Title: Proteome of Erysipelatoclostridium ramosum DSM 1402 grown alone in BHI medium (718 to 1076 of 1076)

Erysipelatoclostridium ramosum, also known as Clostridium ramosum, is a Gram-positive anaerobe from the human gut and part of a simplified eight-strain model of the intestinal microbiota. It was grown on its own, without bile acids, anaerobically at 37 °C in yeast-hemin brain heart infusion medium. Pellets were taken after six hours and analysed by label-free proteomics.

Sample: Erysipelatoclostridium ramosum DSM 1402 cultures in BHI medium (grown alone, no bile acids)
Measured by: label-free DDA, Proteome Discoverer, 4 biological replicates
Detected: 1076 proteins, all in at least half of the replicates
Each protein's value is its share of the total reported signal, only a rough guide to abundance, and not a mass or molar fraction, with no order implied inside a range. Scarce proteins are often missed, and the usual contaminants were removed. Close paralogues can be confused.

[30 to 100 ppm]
id	description
aroA	3-phosphoshikimate 1-carboxyvinyltransferase
hisC	histidinol-phosphate transaminase
ispF	2-C-methyl-D-erythritol 2,4-cyclodiphosphate synthase
lacG	6-phospho-beta-galactosidase
prmC	peptide chain release factor N(5)-glutamine methyltransferase
rsmB	16S rRNA (cytosine(967)-C(5))-methyltransferase RsmB
WP_003534469.1	galactose mutarotase
WP_003534536.1	DUF177 domain-containing protein
WP_003535532.1	GNAT family N-acetyltransferase
WP_003535635.1	N(4)-(beta-N-acetylglucosaminyl)-L-asparaginase
WP_003536301.1	permease-like cell division protein FtsX
WP_003536677.1	hypothetical protein
WP_003537100.1	response regulator transcription factor
WP_003537899.1	NTP transferase domain-containing protein
WP_003538311.1	TlyA family RNA methyltransferase
WP_003538989.1	MarR family transcriptional regulator
WP_003539556.1	oxidoreductase
WP_008791243.1	Cof-type HAD-IIB family hydrolase
WP_008791301.1	HAD-IIB family hydrolase
WP_008792765.1	cation transporter
WP_008792769.1	RNA methyltransferase
WP_008793020.1	(deoxy)nucleoside triphosphate pyrophosphohydrolase
WP_009304623.1	peptidylprolyl isomerase
WP_009304761.1	NifU family protein
WP_009305276.1	ferritin
WP_009306007.1	rubrerythrin family protein
WP_009306022.1	ornithine carbamoyltransferase
WP_009607766.1	hypothetical protein
WP_117581412.1	2-hydroxyacyl-CoA dehydratase
WP_201900444.1	tyrosine-protein phosphatase

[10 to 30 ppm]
gene_or_accession	name
ade	adenine deaminase
aroE	shikimate dehydrogenase
aroF	3-deoxy-7-phosphoheptulonate synthase
cadA	cadmium-translocating P-type ATPase
coaBC	bifunctional phosphopantothenoylcysteine decarboxylase/phosphopantothenate--cysteine ligase CoaBC
coaX	type III pantothenate kinase
dtd	D-aminoacyl-tRNA deacylase
dus	tRNA dihydrouridine synthase DusB
galT	UDP-glucose--hexose-1-phosphate uridylyltransferase
glyQ	glycine--tRNA ligase subunit alpha
glyS	glycine--tRNA ligase subunit beta
hemB	porphobilinogen synthase
hisH	imidazole glycerol phosphate synthase subunit HisH
ispE	4-(cytidine 5'-diphospho)-2-C-methyl-D-erythritol kinase
ispH	4-hydroxy-3-methylbut-2-enyl diphosphate reductase
leuC	3-isopropylmalate dehydratase large subunit
lysA	diaminopimelate decarboxylase
lytR_2	LCP family protein
manX_2	PTS fructose transporter subunit IIA
map_1	methionyl aminopeptidase
mdh	malate dehydrogenase
metG	methionine--tRNA ligase
mraZ	division/cell wall cluster transcriptional repressor MraZ
mtaB	tRNA (N(6)-L-threonylcarbamoyladenosine(37)-C(2))-methylthiotransferase MtaB
murB	UDP-N-acetylmuramate dehydrogenase
murF	UDP-N-acetylmuramoyl-tripeptide--D-alanyl-D-alanine ligase
ndk	nucleoside-diphosphate kinase
nox	nitroreductase family protein
nrdR	transcriptional regulator NrdR
nth	endonuclease III
nusB	transcription antitermination factor NusB
pdxS	pyridoxal 5'-phosphate synthase lyase subunit PdxS
ppk	polyphosphate kinase 1
purN	phosphoribosylglycinamide formyltransferase
recN	DNA repair protein RecN
rex	redox-sensing transcriptional repressor Rex
rfbD	dTDP-4-dehydrorhamnose reductase
rimM	ribosome maturation factor RimM
rnr	ribonuclease R
rny	ribonuclease Y
rplL	50S ribosomal protein L7/L12
rpsA	30S ribosomal protein S1
scpB	SMC-Scp complex subunit ScpB
serS	serine--tRNA ligase
topB	DNA topoisomerase III
treR	trehalose operon repressor
trmB	tRNA (guanosine(46)-N7)-methyltransferase TrmB
vanC	D-alanine--D-serine ligase VanG
vanR	VanR-ABDEGLN family response regulator transcription factor
WP_003534509.1	ATP-binding protein
WP_003534692.1	antibiotic biosynthesis monooxygenase
WP_003535122.1	HD domain-containing protein
WP_003535138.1	G5 domain-containing protein
WP_003535140.1	TatD family hydrolase
WP_003535233.1	P1 family peptidase
WP_003535263.1	HD domain-containing protein
WP_003535476.1	GNAT family N-acetyltransferase
WP_003535536.1	MerR family transcriptional regulator
WP_003535697.1	diguanylate cyclase
WP_003535965.1	Cof-type HAD-IIB family hydrolase
WP_003535995.1	DUF4352 domain-containing protein
WP_003536097.1	ABC transporter ATP-binding protein
WP_003536247.1	Cys-tRNA(Pro) deacylase
WP_003536305.1	transglutaminase-like domain-containing protein
WP_003536351.1	anaerobic ribonucleoside triphosphate reductase
WP_003536450.1	LPXTG cell wall anchor domain-containing protein
WP_003536534.1	response regulator transcription factor
WP_003536579.1	MBL fold metallo-hydrolase
WP_003536582.1	FAD-dependent oxidoreductase
WP_003536617.1	YitT family protein
WP_003536723.1	L-serine ammonia-lyase, iron-sulfur-dependent, subunit alpha
WP_003536870.1	hypothetical protein
WP_003536892.1	DUF4230 domain-containing protein
WP_003537014.1	glycerophosphodiester phosphodiesterase
WP_003537052.1	alpha-glucosidase
WP_003537275.1	DegV family protein
WP_003537278.1	fumarate hydratase
WP_003537335.1	hypothetical protein
WP_003537337.1	GntR family transcriptional regulator
WP_003537426.1	inorganic diphosphatase
WP_003537431.1	HAD-IIB family hydrolase
WP_003537496.1	aldo/keto reductase
WP_003537575.1	HAD family phosphatase
WP_003537632.1	MarR family transcriptional regulator
WP_003537715.1	citrate synthase
WP_003537729.1	hypothetical protein
WP_003537914.1	tRNA (adenosine(37)-N6)-threonylcarbamoyltransferase complex ATPase subunit type 1 TsaE
WP_003537944.1	TfoX/Sxy family protein
WP_003537951.1	FadR family transcriptional regulator
WP_003537975.1	peptidylprolyl isomerase
WP_003537988.1	CoA-binding protein
WP_003538106.1	DUF1292 domain-containing protein
WP_003538178.1	post-transcriptional regulator
WP_003538186.1	DUF948 domain-containing protein
WP_003538702.1	aminoglycoside phosphotransferase family protein
WP_003539005.1	HD domain-containing protein
WP_003539535.1	VOC family protein
WP_008791363.1	dihydrodipicolinate reductase
WP_008791755.1	isoprenyl transferase
WP_008792037.1	MerR family transcriptional regulator
WP_008792190.1	phosphoglycerate mutase family protein
WP_008792229.1	MarR family transcriptional regulator
WP_008792262.1	C40 family peptidase
WP_008792359.1	pyridoxal phosphate-dependent aminotransferase
WP_008792365.1	methyltransferase domain-containing protein
WP_008792379.1	DUF1307 domain-containing protein
WP_008792403.1	PIG-L family deacetylase
WP_008792533.1	ABC transporter ATP-binding protein
WP_008792597.1	GTP pyrophosphokinase family protein
WP_009009018.1	ATP phosphoribosyltransferase regulatory subunit
WP_009009920.1	5'-methylthioadenosine/adenosylhomocysteine nucleosidase
WP_009300032.1	heavy metal-binding domain-containing protein
WP_009300071.1	D-alanyl-D-alanine carboxypeptidase
WP_009300752.1	type I CRISPR-associated protein Cas7
WP_009304598.1	nickel-dependent hydrogenase large subunit
WP_009305225.1	response regulator transcription factor
WP_009305282.1	ferredoxin-like protein
WP_009305426.1	hypothetical protein
WP_009305719.1	LytTR family DNA-binding domain-containing protein
WP_009305757.1	universal stress protein
WP_009305863.1	homoserine dehydrogenase
WP_009306174.1	ABC transporter ATP-binding protein
WP_009306328.1	dihydrodipicolinate synthase family protein
WP_009306434.1	ATP-grasp domain-containing protein
WP_009306475.1	hypothetical protein
WP_009306489.1	putrescine carbamoyltransferase
WP_009306643.1	SDR family oxidoreductase
WP_009306706.1	ammonia-forming cytochrome c nitrite reductase subunit c552
WP_009306925.1	HD family phosphohydrolase
WP_009307103.1	2-hydroxyacyl-CoA dehydratase family protein
WP_009307198.1	NADP-specific glutamate dehydrogenase
WP_009607838.1	ABC transporter ATP-binding protein
WP_009608782.1	nitronate monooxygenase
WP_009609141.1	hypothetical protein
WP_009609472.1	radical SAM protein
WP_015759994.1	4Fe-4S dicluster domain-containing protein
WP_015760489.1	Ni/Fe hydrogenase subunit alpha
WP_015760570.1	NADP-dependent isocitrate dehydrogenase
WP_015760725.1	aldo/keto reductase
WP_015760941.1	bifunctional precorrin-2 dehydrogenase/sirohydrochlorin ferrochelatase
WP_015760982.1	N-acetylmannosamine-6-phosphate 2-epimerase
WP_015761340.1	alpha/beta hydrolase
WP_022007732.1	aldo/keto reductase
WP_022007974.1	ABC transporter ATP-binding protein/permease
WP_054322654.1	terpene cyclase/mutase family protein
WP_117791894.1	SDR family oxidoreductase
WP_118248999.1	hypothetical protein
WP_118263759.1	penicillin-binding protein 2
WP_118263765.1	cysteine desulfurase
WP_118671839.1	YhgE/Pip domain-containing protein
WP_197054159.1	cell division ATP-binding protein FtsE
WP_201899558.1	HAD family hydrolase
WP_201899603.1	DUF4300 family protein
WP_201899659.1	ATP-binding cassette domain-containing protein
WP_201899700.1	GNAT family N-acetyltransferase
WP_201899844.1	PTS transporter subunit EIIC
WP_201899938.1	HAD family hydrolase
WP_201899963.1	ABC transporter permease subunit
WP_201899969.1	HAD family hydrolase
WP_201899988.1	DegV family protein
WP_201900031.1	class I SAM-dependent rRNA methyltransferase
WP_201900216.1	pyrimidine-nucleoside phosphorylase
WP_201900357.1	extracellular solute-binding protein
yeaZ	tRNA (adenosine(37)-N6)-threonylcarbamoyltransferase complex dimerization subunit type 1 TsaB
yidC	membrane protein insertase YidC
ylqF	ribosome biogenesis GTPase YlqF
yqeH	ribosome biogenesis GTPase YqeH
yurK	GntR family transcriptional regulator

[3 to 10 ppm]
gene_or_accession	description
accD	acetyl-CoA carboxylase carboxyl transferase subunit
aguA	agmatine deiminase
dacA	diadenylate cyclase CdaA
dut	dUTP diphosphatase
ettA	energy-dependent translational throttle protein EttA
fabG	3-oxoacyl-[acyl-carrier-protein] reductase
fsa	fructose-6-phosphate aldolase
gidB	16S rRNA (guanine(527)-N(7))-methyltransferase RsmG
hemC	hydroxymethylbilane synthase
lexA	transcriptional repressor LexA
menB	1,4-dihydroxy-2-naphthoyl-CoA synthase
modD	ModD protein
murC	UDP-N-acetylmuramate--L-alanine ligase
nadK	NAD kinase
panB	3-methyl-2-oxobutanoate hydroxymethyltransferase
panC	pantoate--beta-alanine ligase
panD	aspartate 1-decarboxylase
ppaX	pyrophosphatase PpaX
purD	phosphoribosylamine--glycine ligase
rbsK	ribokinase
rfaH_3	hypothetical protein
rfbB	dTDP-glucose 4,6-dehydratase
rlmH	23S rRNA (pseudouridine(1915)-N(3))-methyltransferase RlmH
rpsI	30S ribosomal protein S9
rqcH	fibronectin-binding domain-containing protein
ruvB	Holliday junction branch migration DNA helicase RuvB
speE	polyamine aminopropyltransferase
tsaD	tRNA (adenosine(37)-N6)-threonylcarbamoyltransferase complex transferase subunit TsaD
WP_003534503.1	hypothetical protein
WP_003534869.1	16S rRNA (uracil(1498)-N(3))-methyltransferase
WP_003534885.1	GntR family transcriptional regulator
WP_003534976.1	DEAD/DEAH box helicase
WP_003535107.1	ChbG/HpnK family deacetylase
WP_003535121.1	transcriptional regulator Spx
WP_003535191.1	hypothetical protein
WP_003535268.1	S41 family peptidase
WP_003535601.1	response regulator transcription factor
WP_003536183.1	response regulator transcription factor
WP_003536248.1	cob(I)yrinic acid a,c-diamide adenosyltransferase
WP_003536411.1	Nif3-like dinuclear metal center hexameric protein
WP_003536739.1	glycoside hydrolase family 1 protein
WP_003537148.1	tRNA threonylcarbamoyladenosine dehydratase
WP_003537150.1	alpha/beta fold hydrolase
WP_003537261.1	hypothetical protein
WP_003537277.1	MurR/RpiR family transcriptional regulator
WP_003537520.1	MurR/RpiR family transcriptional regulator
WP_003537779.1	Rrf2 family transcriptional regulator
WP_003537802.1	YlbF family regulator
WP_003537938.1	hypothetical protein
WP_003537978.1	TatD family nuclease-associated radical SAM protein
WP_003538055.1	CvfD/Ygs/GSP13 family RNA-binding post-transcriptional regulator
WP_003538578.1	GntR family transcriptional regulator
WP_003538583.1	ABC transporter ATP-binding protein
WP_003538713.1	cytidylate kinase-like family protein
WP_003538729.1	HAD-IA family hydrolase
WP_003539457.1	lactose-specific PTS transporter subunit EIIC
WP_008791540.1	6-phospho-beta-glucosidase
WP_008791655.1	ABC transporter ATP-binding protein/permease
WP_008792473.1	threonylcarbamoyl-AMP synthase
WP_009300006.1	GDSL-type esterase/lipase family protein
WP_009301061.1	HAD-IC family P-type ATPase
WP_009304369.1	AMP-binding protein
WP_009304491.1	GNAT family N-acetyltransferase
WP_009304518.1	DAK2 domain-containing protein
WP_009304618.1	NADH ubiquinone oxidoreductase
WP_009304656.1	ABC transporter substrate-binding protein
WP_009304755.1	desulfoferrodoxin
WP_009304771.1	DUF6110 family protein
WP_009305284.1	iron-sulfur cluster assembly scaffold protein
WP_009305578.1	KH domain-containing protein
WP_009305668.1	LemA family protein
WP_009305678.1	PilT/PilU family type 4a pilus ATPase
WP_009305782.1	universal stress protein
WP_009305828.1	adenylosuccinate lyase
WP_009306060.1	molecular chaperone TorD family protein
WP_009306177.1	LysR family transcriptional regulator
WP_009306238.1	cell division protein SepF
WP_009306373.1	SDR family oxidoreductase
WP_009306549.1	CpsD/CapB family tyrosine-protein kinase
WP_009306822.1	DUF47 family protein
WP_009306829.1	MBL fold metallo-hydrolase
WP_009306899.1	molybdopterin-dependent oxidoreductase
WP_009306983.1	4Fe-4S binding protein
WP_009307074.1	DNA-directed RNA polymerase subunit omega
WP_009307093.1	4Fe-4S binding protein
WP_009608089.1	hypothetical protein
WP_009608111.1	Asp23/Gls24 family envelope stress response protein
WP_009608449.1	FHA domain-containing protein
WP_009609126.1	GNAT family N-acetyltransferase
WP_015759993.1	molybdopterin-dependent oxidoreductase
WP_015760085.1	putrescine carbamoyltransferase
WP_015760310.1	YebC/PmpR family DNA-binding transcriptional regulator
WP_015760902.1	ABC transporter ATP-binding protein
WP_015761366.1	aspartate kinase
WP_022008080.1	HAD family phosphatase
WP_029480604.1	hypothetical protein
WP_029481747.1	PTS sugar transporter subunit IIB
WP_049760241.1	phosphoribosylformylglycinamidine cyclo-ligase
WP_195613831.1	ABC transporter permease
WP_201899721.1	pyridoxamine 5'-phosphate oxidase family protein
WP_201899752.1	hypothetical protein
WP_201899849.1	L,D-transpeptidase family protein
WP_201900010.1	DUF2207 domain-containing protein
WP_201900369.1	amidohydrolase
WP_201900409.1	heavy metal translocating P-type ATPase

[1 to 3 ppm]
gene_or_accession	protein
ahbC	12,18-didecarboxysiroheme deacetylase
aroK	shikimate kinase
mfd	transcription-repair coupling factor
nuoB	NADH-quinone oxidoreductase subunit NuoB
pyrF	orotidine-5'-phosphate decarboxylase
pyrR	bifunctional pyr operon transcriptional regulator/uracil phosphoribosyltransferase PyrR
rplX	50S ribosomal protein L24
WP_003536222.1	ABC transporter ATP-binding protein
WP_003536914.1	6-phospho-beta-glucosidase
WP_003538150.1	ABC transporter ATP-binding protein/permease
WP_003538181.1	bifunctional (p)ppGpp synthetase/guanosine-3',5'-bis(diphosphate) 3'-pyrophosphohydrolase
WP_008791242.1	HAD family phosphatase
WP_008792067.1	PRD domain-containing protein
WP_008792637.1	hypothetical protein
WP_008793031.1	PH domain-containing protein
WP_009008808.1	hypothetical protein
WP_009299597.1	metallophosphoesterase
WP_009304186.1	glutathione S-transferase N-terminal domain-containing protein
WP_009304338.1	acyl-CoA dehydrogenase family protein
WP_009304513.1	hypothetical protein
WP_009305164.1	YbaB/EbfC family nucleoid-associated protein
WP_009305197.1	amidohydrolase family protein
WP_009305214.1	Xaa-Pro peptidase family protein
WP_009305341.1	PRC-barrel domain-containing protein
WP_009305415.1	DUF917 domain-containing protein
WP_009305565.1	DUF5679 domain-containing protein
WP_009306854.1	Cof-type HAD-IIB family hydrolase
WP_009307031.1	YajQ family cyclic di-GMP-binding protein
WP_009307136.1	hypothetical protein
WP_009307148.1	histidine triad nucleotide-binding protein
WP_009608372.1	DEAD/DEAH box helicase
WP_009608655.1	dihydroorotate dehydrogenase electron transfer subunit
WP_009608896.1	class I tRNA ligase family protein
WP_009609026.1	glucose-6-phosphate isomerase
WP_015760644.1	thiamine pyrophosphate TPP-binding domain-containing protein
WP_015760734.1	cupin domain-containing protein
WP_015761097.1	VOC family protein
WP_015761196.1	hypothetical protein
WP_015761453.1	iron-containing alcohol dehydrogenase
WP_117561192.1	aldo/keto reductase
WP_201899741.1	ABC transporter ATP-binding protein/permease

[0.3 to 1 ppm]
id	name
rsmI	16S rRNA (cytidine(1402)-2'-O)-methyltransferase
uvrC	excinuclease ABC subunit UvrC
WP_003536502.1	LysR family transcriptional regulator
WP_003538491.1	BsaA family SipW-dependent biofilm matrix protein
WP_009299432.1	hypothetical protein
WP_009305781.1	FAD-dependent oxidoreductase
WP_009607794.1	ABC transporter ATP-binding protein
WP_009607879.1	C40 family peptidase
WP_009607949.1	GatB/YqeY domain-containing protein
WP_009608033.1	aminopeptidase 1
WP_009609359.1	cytochrome c3 family protein
WP_015760304.1	putative manganese-dependent inorganic diphosphatase

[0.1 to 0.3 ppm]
gene_or_accession	name
WP_009306439.1	XdhC family protein
WP_009306981.1	NADH-quinone oxidoreductase subunit C

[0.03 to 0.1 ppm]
symbol	description
clpP	ATP-dependent Clp protease proteolytic subunit